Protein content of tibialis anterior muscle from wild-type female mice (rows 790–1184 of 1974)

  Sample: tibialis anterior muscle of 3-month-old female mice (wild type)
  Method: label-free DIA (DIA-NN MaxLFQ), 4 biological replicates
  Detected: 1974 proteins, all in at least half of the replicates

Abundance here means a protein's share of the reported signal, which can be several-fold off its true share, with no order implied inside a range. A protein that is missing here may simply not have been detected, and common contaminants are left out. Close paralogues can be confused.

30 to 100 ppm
symbol,description
9030617O03Rik,"Isoform of Q8BH86, Protein 9030617O03Rik"
Aars1,"Alanine--tRNA ligase, cytoplasmic"
Abcb7,"Iron-sulfur clusters transporter ABCB7, mitochondrial"
Abcb8,Mitochondrial potassium channel ATP-binding subunit
Abcc9,ATP-binding cassette sub-family C member 9
Acad10,Acyl-CoA dehydrogenase family member 10
Acad8,"Isobutyryl-CoA dehydrogenase, mitochondrial"
Acad9,"Complex I assembly factor ACAD9, mitochondrial"
Aco1,Cytoplasmic aconitate hydratase
Acot9,"Acyl-coenzyme A thioesterase 9, mitochondrial"
Acss1,"Acetyl-coenzyme A synthetase 2-like, mitochondrial"
Actr1a,Alpha-centractin
Actr1b,Beta-centractin
Adhfe1,"Hydroxyacid-oxoacid transhydrogenase, mitochondrial"
Adipoq,Adiponectin
Adprh,ADP-ribosylhydrolase ARH1
Afg3l2,Mitochondrial inner membrane m-AAA protease component AFG3L2
Aga,N(4)-(beta-N-acetylglucosaminyl)-L-asparaginase
Ago2,Protein argonaute-2
Ahsa1,Activator of 90 kDa heat shock protein ATPase homolog 1
Aimp2,Aminoacyl tRNA synthase complex-interacting multifunctional protein 2
Ak2,"Adenylate kinase 2, mitochondrial"
Akr1a1,Aldo-keto reductase family 1 member A1
Alyref,THO complex subunit 4
Ankrd2,Ankyrin repeat domain-containing protein 2
Anp32a,Acidic leucine-rich nuclear phosphoprotein 32 family member A
Anp32b,Acidic leucine-rich nuclear phosphoprotein 32 family member B
Ap2a2,AP-2 complex subunit alpha-2
Apip,Methylthioribulose-1-phosphate dehydratase
Apmap,Adipocyte plasma membrane-associated protein
Apoa4,Apolipoprotein A-IV
Apool,MICOS complex subunit Mic27
Aprt,Adenine phosphoribosyltransferase
Arf3/Arf1,ADP-ribosylation factor 3
Arl8b,ADP-ribosylation factor-like protein 8B
Art3,Ecto-ADP-ribosyltransferase 3
Atp1a1,Sodium/potassium-transporting ATPase subunit alpha-1
Aup1,Lipid droplet-regulating VLDL assembly factor AUP1
Bckdha,"2-oxoisovalerate dehydrogenase subunit alpha, mitochondrial"
Bckdhb,"2-oxoisovalerate dehydrogenase subunit beta, mitochondrial"
Blmh,Bleomycin hydrolase
Blvra,Biliverdin reductase A
Bpgm,Bisphosphoglycerate mutase
Btf3l4,Transcription factor BTF3 homolog 4
C3,Complement C3
Capza1,F-actin-capping protein subunit alpha-1
Cast,Calpastatin
Cav2,Caveolin-2
Cbr4,3-oxoacyl-[acyl-carrier-protein] reductase
Cct2,T-complex protein 1 subunit beta
Cct3,T-complex protein 1 subunit gamma
Cct4,T-complex protein 1 subunit delta
Cct8,T-complex protein 1 subunit theta
Cdc42,Cell division control protein 42 homolog
Cdnf,Cerebral dopamine neurotrophic factor
Cdv3,Protein CDV3
Cfd,Complement factor D
Cfl1,Cofilin-1
Cilp2,Cartilage intermediate layer protein 2
Clip1,CAP-Gly domain-containing linker protein 1
Clpp,"ATP-dependent Clp protease proteolytic subunit, mitochondrial"
Cltb,Clathrin light chain B
Cluh,Clustered mitochondria protein homolog
Cndp2,Cytosolic non-specific dipeptidase
Cobl,Protein cordon-bleu
Col6a6,Collagen alpha-6(VI) chain
Copg1,Coatomer subunit gamma-1
Cops2,COP9 signalosome complex subunit 2
Cops5,COP9 signalosome complex subunit 5
Coq3,"Ubiquinone biosynthesis O-methyltransferase, mitochondrial"
Coq6,"Ubiquinone biosynthesis monooxygenase COQ6, mitochondrial"
Creld1,Protein disulfide isomerase Creld1
Cryz,Quinone oxidoreductase
Cse1l,Exportin-2
Cst3,Cystatin-C
Ctbp1,C-terminal-binding protein 1
Cul2,Cullin-2
Cul4a,Cullin-4A
Cyb5b,Cytochrome b5 type B
Dad1,Dolichyl-diphosphooligosaccharide--protein glycosyltransferase subunit DAD1
Dbt,"Lipoamide acyltransferase component of branched-chain alpha-keto acid dehydrogenase complex, mitochondrial"
Dctn1,Dynactin subunit 1
Dctn2,Dynactin subunit 2
Ddb1,DNA damage-binding protein 1
Ddost,Dolichyl-diphosphooligosaccharide--protein glycosyltransferase 48 kDa subunit
Ddt,D-dopachrome decarboxylase
Ddx1,ATP-dependent RNA helicase DDX1
Dhdh,"Trans-1,2-dihydrobenzene-1,2-diol dehydrogenase"
Dnaja2,DnaJ homolog subfamily A member 2
Dnaja4,DnaJ homolog subfamily A member 4
Dnpep,Aspartyl aminopeptidase
Dpep1,Dipeptidase 1
Dpt,Dermatopontin
Dpysl3,Dihydropyrimidinase-related protein 3
Dstn,Destrin
Dtna,Dystrobrevin alpha
Dusp29,Dual specificity phosphatase 29
Dusp3,Dual specificity protein phosphatase 3
Dync1i2,Cytoplasmic dynein 1 intermediate chain 2
Dynll2,"Dynein light chain 2, cytoplasmic"
Ech1,"Delta(3,5)-Delta(2,4)-dienoyl-CoA isomerase, mitochondrial"
Ecpas,Proteasome adapter and scaffold protein ECM29
Ehd4,EH domain-containing protein 4
Eif2s1,Eukaryotic translation initiation factor 2 subunit 1
Eif2s3x,"Eukaryotic translation initiation factor 2 subunit 3, X-linked"
Eif3a,Eukaryotic translation initiation factor 3 subunit A
Eif3b,Eukaryotic translation initiation factor 3 subunit B
Eif3d,Eukaryotic translation initiation factor 3 subunit D
Eif3f,Eukaryotic translation initiation factor 3 subunit F
Eif3j1/Eif3j2,Eukaryotic translation initiation factor 3 subunit J-A
Eif3l,Eukaryotic translation initiation factor 3 subunit L
Eif4g1,Eukaryotic translation initiation factor 4 gamma 1
Eif4h,Eukaryotic translation initiation factor 4H
Elob,Elongin-B
Emd,Emerin
Eml1,Echinoderm microtubule-associated protein-like 1
Endog,"Endonuclease G, mitochondrial"
Epb41,Protein 4.1
Ephx1,Epoxide hydrolase 1
Fabp5,Fatty acid-binding protein 5
Fahd1,"Oxaloacetate tautomerase FAHD1, mitochondrial"
Fahd2a,"Oxaloacetate tautomerase Fahd2a, mitochondrial"
Fgb,Fibrinogen beta chain
Fgg,Fibrinogen gamma chain
Fis1,Mitochondrial fission 1 protein
Fn1,Fibronectin
Fn3k,Fructosamine-3-kinase
Fsd2,Fibronectin type III and SPRY domain-containing protein 2
Fxn,"Frataxin, mitochondrial"
Fxr1,RNA-binding protein FXR1
G3bp1,Ras GTPase-activating protein-binding protein 1
Gapdhs,"Glyceraldehyde-3-phosphate dehydrogenase, testis-specific"
Gbp2,Guanylate-binding protein 2
Gdi1,Rab GDP dissociation inhibitor alpha
Gfer,FAD-linked sulfhydryl oxidase ALR
Gfm1,"Elongation factor G, mitochondrial"
Glod4,Glyoxalase domain-containing protein 4
Glul,Glutamine synthetase
Gnai2,Guanine nucleotide-binding protein G(i) subunit alpha-2
Gpc1,Glypican-1
Gps1,COP9 signalosome complex subunit 1
Gpt,Alanine aminotransferase 1
Gpx1,Glutathione peroxidase 1
Gpx3,Glutathione peroxidase 3
Gpx4,Phospholipid hydroperoxide glutathione peroxidase GPX4
Grb2,Growth factor receptor-bound protein 2
Gspt1,Eukaryotic peptide chain release factor GTP-binding subunit ERF3A
Gstk1,Glutathione S-transferase kappa 1
Gstt1,Glutathione S-transferase theta-1
Gstz1,Maleylacetoacetate isomerase
H2-D1,"H-2 class I histocompatibility antigen, D-B alpha chain"
Hars1,"Histidine--tRNA ligase, cytoplasmic"
Hdhd2,Haloacid dehalogenase-like hydrolase domain-containing protein 2
Hint2,Adenosine 5'-monophosphoramidase HINT2
Hmgb2,High mobility group protein B2
Hmox2,Heme oxygenase 2
Hnrnpa1,Heterogeneous nuclear ribonucleoprotein A1
Hnrnpab,Heterogeneous nuclear ribonucleoprotein A/B
Hnrnpk,Heterogeneous nuclear ribonucleoprotein K
Hnrnpu,Heterogeneous nuclear ribonucleoprotein U
Hsd17b4,Peroxisomal multifunctional enzyme type 2
Hsd17b8,(3R)-3-hydroxyacyl-CoA dehydrogenase
Hsdl2,Hydroxysteroid dehydrogenase-like protein 2
Hsp90aa1,Heat shock protein HSP 90-alpha
Hspa1b/Hspa1a,Heat shock 70 kDa protein 1B
Hspb8,Heat shock protein beta-8
Iars1,"Isoleucine--tRNA ligase, cytoplasmic"
Iars2,"Isoleucine--tRNA ligase, mitochondrial"
Ide,Insulin-degrading enzyme
Idh1,Isocitrate dehydrogenase [NADP] cytoplasmic
Ighg2b,"Isoform of P01867, Protein Ighg2b"
Impa1,Inositol monophosphatase 1
Impdh2,Inosine-5'-monophosphate dehydrogenase 2
Ipo5,Importin-5
Isoc1,Isochorismatase domain-containing protein 1
Itih2,Inter-alpha-trypsin inhibitor heavy chain H2
Jagn1,Protein jagunal homolog 1
Kars1,Lysine--tRNA ligase
Kcnj11,ATP-sensitive inward rectifier potassium channel 11
Kif5b,Kinesin-1 heavy chain
Klhl31,Kelch-like protein 31
Kng1,Kininogen-1
Kpnb1,Importin subunit beta-1
Lama5,Laminin subunit alpha-5
Lamtor5,Ragulator complex protein LAMTOR5
Lancl1,Glutathione S-transferase LANCL1
Limch1,LIM and calponin homology domains-containing protein 1
Lman2,Vesicular integral-membrane protein VIP36
Lmnb1,Lamin-B1
Lnpk,Endoplasmic reticulum junction formation protein lunapark
Lrpap1,Alpha-2-macroglobulin receptor-associated protein
Lrrc47,Leucine-rich repeat-containing protein 47
Map2k1,Dual specificity mitogen-activated protein kinase kinase 1
Mapk1,Mitogen-activated protein kinase 1
Mapk14,Mitogen-activated protein kinase 14
Mat2a,S-adenosylmethionine synthase isoform type-2
Mavs,Mitochondrial antiviral-signaling protein
Mccc2,"Methylcrotonoyl-CoA carboxylase beta chain, mitochondrial"
Mcee,"Methylmalonyl-CoA epimerase, mitochondrial"
Memo1,Protein MEMO1
Micos13,MICOS complex subunit MIC13
Mlip,Muscular LMNA-interacting protein
Mmut,"Methylmalonyl-CoA mutase, mitochondrial"
Mrpl45,Large ribosomal subunit protein mL45
Msra,Mitochondrial peptide methionine sulfoxide reductase
Msrb3,"Methionine-R-sulfoxide reductase B3, mitochondrial"
Mtatp6,ATP synthase F(0) complex subunit a
Mtfp1,Mitochondrial fission process protein 1
Mtm1,Myotubularin
Mtnd4,NADH-ubiquinone oxidoreductase chain 4
Myh3,Myosin-3
Myl2,"Myosin regulatory light chain 2, ventricular/cardiac muscle isoform"
Myl4,Myosin light chain 4
Myl6b,Myosin light chain 6B
Myo1c,Unconventional myosin-Ic
Myom3,Myomesin-3
Napa,Alpha-soluble NSF attachment protein
Ncl,Nucleolin
Ndufa6,NADH dehydrogenase [ubiquinone] 1 alpha subcomplex subunit 6
Nefl,Neurofilament light polypeptide
Nenf,Neudesin
Neu2,Sialidase-2
Nfu1,"NFU1 iron-sulfur cluster scaffold homolog, mitochondrial"
Nid2,Nidogen-2
Nploc4,Nuclear protein localization protein 4 homolog
Npm1,Nucleophosmin
Nt5c3a,Cytosolic 5'-nucleotidase 3A
Nudcd1,NudC domain-containing protein 1
Nudt2,Bis(5'-nucleosyl)-tetraphosphatase [asymmetrical]
Nudt3,Diphosphoinositol polyphosphate phosphohydrolase 1
Orm1,Alpha-1-acid glycoprotein 1
Osbp,Oxysterol-binding protein 1
Otub1,Ubiquitin thioesterase OTUB1
Oxsm,"3-oxoacyl-[acyl-carrier-protein] synthase, mitochondrial"
Pafah1b1,Platelet-activating factor acetylhydrolase IB subunit beta
Pafah1b2,Platelet-activating factor acetylhydrolase IB subunit alpha2
Pcbp1,Poly(rC)-binding protein 1
Pcyox1,Prenylcysteine oxidase 1
Pcyt1a,Choline-phosphate cytidylyltransferase A
Pdcd6ip,Programmed cell death 6-interacting protein
Pdia6,Protein disulfide-isomerase A6
Pdlim1,PDZ and LIM domain protein 1
Perm1,PGC-1 and ERR-induced regulator in muscle protein 1
Pex19,Peroxisomal biogenesis factor 19
Pfdn6,Prefoldin subunit 6
Pfkfb1,"6-phosphofructo-2-kinase/fructose-2,6-bisphosphatase 1"
Pfn1,Profilin-1
Pgk2,Phosphoglycerate kinase 2
Pgls,6-phosphogluconolactonase
Pgm5,Phosphoglucomutase-like protein 5
Picalm,Phosphatidylinositol-binding clathrin assembly protein
Pin1,Peptidyl-prolyl cis-trans isomerase NIMA-interacting 1
Pkia,cAMP-dependent protein kinase inhibitor alpha
Plg,Plasminogen
Pmpca,Mitochondrial-processing peptidase subunit alpha
Pon2,Serum paraoxonase/arylesterase 2
Postn,Periostin
Ppa2,"Inorganic pyrophosphatase 2, mitochondrial"
Ppib,Peptidyl-prolyl cis-trans isomerase B
Ppid,Peptidyl-prolyl cis-trans isomerase D
Ppm1a,Protein phosphatase 1A
Ppm1b,Protein phosphatase 1B
Ppp1ca,Serine/threonine-protein phosphatase PP1-alpha catalytic subunit
Ppp1r1a,Protein phosphatase 1 regulatory subunit 1A
Ppp2r2a,Serine/threonine-protein phosphatase 2A 55 kDa regulatory subunit B alpha isoform
Pptc7,Protein phosphatase PTC7 homolog
Prkab2,5'-AMP-activated protein kinase subunit beta-2
Prkag1,5'-AMP-activated protein kinase subunit gamma-1
Prkar1a,cAMP-dependent protein kinase type I-alpha regulatory subunit
Prkcsh,Glucosidase 2 subunit beta
Prob1,Protein Prob1
Prune1,Exopolyphosphatase PRUNE1
Psap,Prosaposin
Psma3,Proteasome subunit alpha type-3
Psma4,Proteasome subunit alpha type-4
Psmb5,Proteasome subunit beta type-5
Psmb6,Proteasome subunit beta type-6
Psmb7,Proteasome subunit beta type-7
Psmc3,26S proteasome regulatory subunit 6A
Psmd1,26S proteasome non-ATPase regulatory subunit 1
Psmd12,26S proteasome non-ATPase regulatory subunit 12
Psmd13,26S proteasome non-ATPase regulatory subunit 13
Psmd3,26S proteasome non-ATPase regulatory subunit 3
Psmd6,26S proteasome non-ATPase regulatory subunit 6
Psmd7,26S proteasome non-ATPase regulatory subunit 7
Ptges3,Prostaglandin E synthase 3
Ptges3l,Putative protein PTGES3L
Ptpa,Serine/threonine-protein phosphatase 2A activator
Pura,Transcriptional activator protein Pur-alpha
Rab18,Ras-related protein Rab-18
Rab2a,Ras-related protein Rab-2A
Rab5b,Ras-related protein Rab-5B
Rad23b,UV excision repair protein RAD23 homolog B
Rars1,"Arginine--tRNA ligase, cytoplasmic"
Rbm3,RNA-binding protein 3
Rcsd1,CapZ-interacting protein
Rmdn1,Regulator of microtubule dynamics protein 1
Rnpep,Aminopeptidase B
Rpl10,Large ribosomal subunit protein uL16
Rpl12,Large ribosomal subunit protein uL11
Rpl23a,Large ribosomal subunit protein uL23
Rpl24,Large ribosomal subunit protein eL24
Rpl30,Large ribosomal subunit protein eL30
Rpl38,Large ribosomal subunit protein eL38
Rpl3l,Large ribosomal subunit protein uL3-like
Rpl9,Large ribosomal subunit protein uL6
Rpn2,Dolichyl-diphosphooligosaccharide--protein glycosyltransferase subunit 2
Rps11,Small ribosomal subunit protein uS17
Rps12,Small ribosomal subunit protein eS12
Rps19,Small ribosomal subunit protein eS19
Rps2,Small ribosomal subunit protein uS5
Rps21,Small ribosomal subunit protein eS21
Rps23,Small ribosomal subunit protein uS12
Rps24,Small ribosomal subunit protein eS24
Rps26,Small ribosomal subunit protein eS26
Rps6,Small ribosomal subunit protein eS6
Rsu1,Ras suppressor protein 1
Rtcb,RNA-splicing ligase RtcB homolog
S100a10,Protein S100-A10
S100a4,Protein S100-A4
Scn1b,Sodium channel regulatory subunit beta-1
Scp2,Sterol carrier protein 2
Scrn2,Secernin-2
Sec22b,Vesicle-trafficking protein SEC22b
Septin7,Septin-7
Serpinb1a,Leukocyte elastase inhibitor A
Serpinh1,Serpin H1
Set,Protein SET
Slc41a3,Solute carrier family 41 member 3
Slirp,"SRA stem-loop-interacting RNA-binding protein, mitochondrial"
Sms,Spermine synthase
Smyd2,N-lysine methyltransferase SMYD2
Snx3,Sorting nexin-3
Spryd4,SPRY domain-containing protein 4
Sptan1,"Spectrin alpha chain, non-erythrocytic 1"
Sptb,"Spectrin beta chain, erythrocytic"
Sptbn1,"Spectrin beta chain, non-erythrocytic 1"
Sqor,"Sulfide:quinone oxidoreductase, mitochondrial"
Sqstm1,Sequestosome-1
Srpra,Signal recognition particle receptor subunit alpha
Ssr1,Translocon-associated protein subunit alpha
Ssr4,Translocon-associated protein subunit delta
St13,Hsc70-interacting protein
Stat5b,Signal transducer and activator of transcription 5B
Strap,Serine-threonine kinase receptor-associated protein
Suclg2,"Succinate--CoA ligase [GDP-forming] subunit beta, mitochondrial"
Sumo2,Small ubiquitin-related modifier 2
Sun2,SUN domain-containing protein 2
Svil,Supervillin
Syncrip,Heterogeneous nuclear ribonucleoprotein Q
Tacc2,"Isoform of Q9JJG0, Transforming acidic coiled-coil-containing protein 2"
Taco1,Translational activator of cytochrome c oxidase 1
Tagln2,Transgelin-2
Taldo1,Transaldolase
Tcp1,T-complex protein 1 subunit alpha
Tgm2,Protein-glutamine gamma-glutamyltransferase 2
Thbs4,Thrombospondin-4
Thnsl2,Threonine synthase-like 2
Thtpa,Thiamine-triphosphatase
Timm10,Mitochondrial import inner membrane translocase subunit Tim10
Timm13,Mitochondrial import inner membrane translocase subunit Tim13
Tln1,Talin-1
Tmco1,Calcium load-activated calcium channel
Tmed10,Transmembrane emp24 domain-containing protein 10
Tmem143,Transmembrane protein 143
Tmem65,Transmembrane protein 65
Tmx4,Thioredoxin-related transmembrane protein 4
Tnpo3,Transportin-3
Tnxb,Protein Tnxb
Tomm22,Mitochondrial import receptor subunit TOM22 homolog
Tpd52l2,Tumor protein D54
Tpp2,Tripeptidyl-peptidase 2
Trip10,Cdc42-interacting protein 4
Tsfm,"Elongation factor Ts, mitochondrial"
Tsn,Translin
Tst,Thiosulfate sulfurtransferase
Twf2,Twinfilin-2
Txlnb,Beta-taxilin
Txnl1,Thioredoxin-like protein 1
Txnrd1,"Thioredoxin reductase 1, cytoplasmic"
Ube2i,SUMO-conjugating enzyme UBC9
Ubxn1,UBX domain-containing protein 1
Uchl3,Ubiquitin carboxyl-terminal hydrolase isozyme L3
Ufd1,Ubiquitin recognition factor in ER-associated degradation protein 1
Usp13,Ubiquitin carboxyl-terminal hydrolase 13
Usp14,Ubiquitin carboxyl-terminal hydrolase 14
Usp15,Ubiquitin carboxyl-terminal hydrolase 15
Vars1,Valine--tRNA ligase
Vps25,Vacuolar protein-sorting-associated protein 25
Vps35,Vacuolar protein sorting-associated protein 35
Vwa8,von Willebrand factor A domain-containing protein 8
Yars1,"Tyrosine--tRNA ligase, cytoplasmic"
Ykt6,Synaptobrevin homolog YKT6
Ywhab,14-3-3 protein beta/alpha
Ywhaq,14-3-3 protein theta